== Arabidopsis thaliana Nuclear pore complex protein NUP93A (NUP93A) ==

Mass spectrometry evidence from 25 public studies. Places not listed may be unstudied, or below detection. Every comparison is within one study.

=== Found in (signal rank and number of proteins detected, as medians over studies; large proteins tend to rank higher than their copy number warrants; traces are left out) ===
* root	rank 1900 of 6600 (5 studies, 1300 to 3900)
* cultured cells	rank 1800 of 3500 (3 studies, 1600 to 2100)
* seedling	rank 2500 of 6300 (3 studies, 2000 to 3200)
* cell suspension culture	rank 2300 of 4800 (1 study)
* seed	rank 3000 of 7800 (1 study)
* leaf	rank 2300 of 4300 (1 study)
* whole plant	rank 2500 of 4600 (3 studies, 2200 to 5100)
* mature pollen	rank 2300 of 3700 (1 study)
* shoot	rank 2800 of 4800 (2 studies, 2500 to 3100)

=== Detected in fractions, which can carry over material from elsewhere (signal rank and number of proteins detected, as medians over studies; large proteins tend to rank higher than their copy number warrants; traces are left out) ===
* leaf nuclei, nuclear extract	rank 81 of 1600 (1 study)
* inflorescence, nuclei-enriched extract	rank 320 of 3200 (1 study)
* root, plasma membrane	rank 800 of 4800 (1 study)

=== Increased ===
* 150 mM NaCl for 2 days vs untreated, in Col-0 [seedlings of Arabidopsis thaliana Col-0]: 1.7-fold (n=3)

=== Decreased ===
* pNHP1 line vs wild type [leaves of 28-day-old Arabidopsis thaliana plants]: 1.6-fold (n=3)
* pNHP2 line vs wild type [leaves of 28-day-old Arabidopsis thaliana plants]: 1.6-fold (n=3)
* nitrogen starvation vs control with nitrogen [Arabidopsis thaliana Col-0 plants]: 2.1-fold (n=4)
* nitrogen starvation vs control with nitrogen, in atg5 knockout [Arabidopsis thaliana plants]: 1.8-fold (n=4)
* nitrogen starvation vs control with nitrogen, in atg8 nine-gene mutant [Arabidopsis thaliana plants]: 2.5-fold (n=4)

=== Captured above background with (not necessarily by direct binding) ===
* PNET1-TurboID pull-down vs wild type [streptavidin pull-downs of biotinylated proteins from 4-day-old Arabidopsis thaliana seedlings]: quantified only in PNET1-TurboID (n=2)